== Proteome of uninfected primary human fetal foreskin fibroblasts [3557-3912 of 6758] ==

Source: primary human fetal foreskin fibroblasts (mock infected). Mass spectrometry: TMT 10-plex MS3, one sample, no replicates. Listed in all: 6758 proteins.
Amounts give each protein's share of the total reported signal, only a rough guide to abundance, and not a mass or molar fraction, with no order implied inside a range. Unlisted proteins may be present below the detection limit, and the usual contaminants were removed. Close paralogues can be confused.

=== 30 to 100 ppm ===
AACS; ABAT; ABCB10; ACE; ACTR3B; AGPAT5; AK4; AKR1C1; ALDH1A2; ALG11; AP1S1; ARFGAP1; ATL2; ATOX1; ATP11B; AVEN; AXL; BABAM1; BAZ2A; BCKDHA; BLM; BTRC; C17orf75.
C1orf198; C2CD5; CAV2; CCDC51; CCDC9; CCZ1B; CDC34; CDC42EP3; CDC42EP4; CDK4; CDK9; CEP131; CETN2; CHM; CHTOP; CLP1; CLPP; CLPTM1; CMC4; CNOT2; COA7; COMMD4; COMMD9.
COX19; COX7C; CPEB2; CPS1; CRELD1; CRIPT; CROCC; CTHRC1; CTNNAL1; CTPS2; CWC27; CYBC1; DAGLB; DCK; DCN; DCTN5; DDX3Y; DHCR7; DHTKD1; DMD; DNAAF10; DNAJB14; DNAJC15.
DNAJC17; DNAJC21; DNAJC5; DNAJC9; DOCK10; DPF2; DUS2; DUSP3; DVL3; ECM1; EDC3; ELL; EMSY; ERBB4; ERCC4; EXOG; EXOSC2; EXOSC9; FAM177A1; FANCI; FARP2; FBXL18; FBXO30.
FBXO7; FCGRT; FGD1; FLYWCH2; FNBP1L; FOSL1; GALNT1; GATB; GBP2; GCFC2; GEMIN8; GGPS1; GLCE; GMPPA; GNB1L; GNG5; GOLPH3L; GPNMB; GPSM1; GRAMD2B; GSK3A; GTF3C2; GTF3C3.
GTPBP10; GXYLT1; H2BC20P; HARS2; HDAC1; HECTD3; HLA-E; HLTF; HM13; HS1BP3; IDI1; IGF1R; INA; INTS11; INTS12; IRAG1; IRF2BP1; ISYNA1; KCTD10; KHDC4; KIF1B; KIN; KNOP1.
KRI1; LANCL1; LCLAT1; LENG8; LIG1; LIPA; LONP2; LOXL1; LRRC40; LRSAM1; LYAR; LYRM4; M6PR; MACO1; MAP3K7; MAPK8; MARCKSL1; MBOAT7; ME1; ME3; MED29; MEMO1; MET.
METTL13; MGAT5; MICAL3; MPG; MPZL1; MRM3; MRPL22; MRPL38; MRPL49; MRPS2; MRPS28; MRPS34; MRPS6; MSTO1; MT1L; MTCL2; MTG1; MTMR9; MTX3; MX2; NAPRT; NCK2; NDUFA13.
NDUFA2; NDUFA5; NDUFB11; NDUFS5; NECTIN3; NEGR1; NELFA; NFU1; NGDN; NHP2; NIT1; NME3; NME4; NME7; NOL9; NOP9; NPC2; NPR2; NRBP1; NSMCE3; NSUN4; NT5DC3; NUDT12.
NUP42; NUP85; OBSL1; OSTF1; OTUD7B; PACSIN3; PAFAH1B3; PAK1; PARVB; PAWR; PBK; PCID2; PCYT1B; PEX11B; PIP4K2A; POLB; POLR2L; PPHLN1; PPP3CB; PRPF38A; PRPF38B; PRXL2B; PSTPIP2.
PTPRG; PUS1; PXK; QPRT; RAB3B; RAB43; RABEP2; RABGAP1; RALA; RANBP9; RASSF1; RAVER1; RBMXL3; RCOR1; RCOR3; RELCH; RGS10; RIOX2; RPP38; RPS6KA3; RPS6KA6; RPTOR; RRP7A.
RTCA; RTL8C; RUSF1; RWDD1; SCAMP3; SDHC; SEPTIN6; SF3B4; SF3B5; SFXN3; SH3D19; SIN3B; SLC33A1; SLC35B2; SLC4A2; SLC7A1; SLC7A2; SMAD4; SMC5; SMC6; SMIM12; SMPD1; SMYD3.
SNRPC; SNX29; SNX5; SPG21; SRC; SREK1; SRSF8; STAMBP; STING1; STX10; STX12; STX2; STXBP5; SUZ12; SYF2; SYNJ1; SYNM; SYNRG; TAB1; TAOK2; TARS2; TBCD; TEAD3.
TECR; TFB1M; TGFBR1; TIMM23B; TIMM50; TM9SF1; TMEM201; TMEM209; TMEM35A; TMSB10; TNPO3; TOM1L2; TOPBP1; TRAF2; TRIM13; TRIM27; TSC1; TTC1; TTC5; TUBGCP3; TVP23C; TXNIP; TYK2.
TYMS; UBE2G2; UBE2S; UBE4B; UBL3; UBR2; UBR3; UBXN1; UBXN6; UHRF2; USP8; VAV1; VPS28; VTI1B; WAC; WDR48; WDR55; WDR6; WDR74; WIZ; XPNPEP3; XPO4; XXYLT1.
XYLT1; YTHDF2; ZC3HAV1L; ZCCHC24; ZFAND3; ZFAND5; ZMIZ1; ZMYM2; ZMYM3; ZNF512; ZZEF1.